## Caenorhabditis elegans gfm-1 – Elongation factor G, mitochondrial [Q9XV52]

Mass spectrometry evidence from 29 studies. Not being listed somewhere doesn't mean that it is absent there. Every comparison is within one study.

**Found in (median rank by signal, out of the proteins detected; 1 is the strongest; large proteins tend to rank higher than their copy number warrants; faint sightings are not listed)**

- young adult	no. 360 of 4900 (3 studies, 260 to 800)
- larva	no. 540 of 3300 (1 study)
- whole animal	no. 690 of 4700 (4 studies, 470 to 840)
- L4 larva	no. 730 of 3800 (2 studies, 720 to 740)
- whole body	no. 950 of 5100 (8 studies, middle half 780 to 1200)
- whole organism	no. 860 of 4100 (6 studies, 160 to 1000)
- dauer larva	no. 800 of 3100 (1 study)
- intestine	no. 840 of 2100 (1 study)
- adult worm	no. 910 of 2100 (1 study)
- gonad	no. 1100 of 2500 (1 study)
- whole worm	no. 900 of 1400 (1 study)
- gravid adult	no. 1400 of 3400 (1 study)

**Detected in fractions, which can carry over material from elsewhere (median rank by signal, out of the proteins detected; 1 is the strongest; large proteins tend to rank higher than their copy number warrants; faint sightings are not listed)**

- whole animal, insoluble fraction	no. 720 of 3900 (1 study)
- L4 larva, mitochondria	no. 1200 of 5900 (1 study)

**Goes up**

- insoluble fraction of lysate from non-synchronized hsp-17 deletion Caenorhabditis elegans heated at 37 °C; added Sip1 vs no added chaperone: 2.2x (n=4)
- whole adult Caenorhabditis elegans worms fed E. coli HT115; ncl-1 RNAi vs control RNAi at adult day 6: 1.5x (n=5)
- whole adult Caenorhabditis elegans worms fed E. coli HT115; ncl-1 RNAi vs control RNAi at adult day 12: 1.6x (n=5)

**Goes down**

- single whole adult Caenorhabditis elegans worms; adult day 10 vs adult day 1: 2.5x (n=10)
- single whole adult Caenorhabditis elegans worms; adult day 5 vs adult day 1: 2.1x (n=11)
- insoluble protein aggregates from Caenorhabditis elegans; day 6 vs day 0, wild type: 1.9x (n=3)
- soluble fraction of lysate from non-synchronized hsp-17 deletion Caenorhabditis elegans heated at 37 °C; added Sip1 vs no added chaperone: 2.1x (n=4)
- whole adult C. elegans worms; day 5 vs day 1 of adulthood, wild type: 2.1x (n=4)
- whole adult C. elegans worms; day 15 vs day 1 of adulthood, wild type: 2.9x (n=4)
- whole adult Caenorhabditis elegans worms fed E. coli HT115; adult day 12 vs adult day 2, both control RNAi: 1.8x (n=5)

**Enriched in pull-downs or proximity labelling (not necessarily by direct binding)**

- antiserum co-immunoprecipitations from lysate of mixed-stage Caenorhabditis elegans worms; Sip1 pull-down vs pre-immune serum control, at 20 °C: 2.4x (n=3)
- antiserum co-immunoprecipitations from lysate of mixed-stage Caenorhabditis elegans worms; Hsp16.2 pull-down vs pre-immune serum control, at 20 °C: 5.3x (n=3)
- antiserum co-immunoprecipitations from lysate of mixed-stage Caenorhabditis elegans worms; Sip1 pull-down vs pre-immune serum control, at 37 °C: 2.9x (n=3)
- antiserum co-immunoprecipitations from lysate of mixed-stage Caenorhabditis elegans worms; Hsp16.2 pull-down vs pre-immune serum control, at 37 °C: 3.1x (n=3)
- GFP-Trap pull-downs from mitochondrial fractions of Caenorhabditis elegans day 1 adults; mitoUFD pull-down vs mitoGFP control pull-down: quantified only in mitoUFD bait (n=4)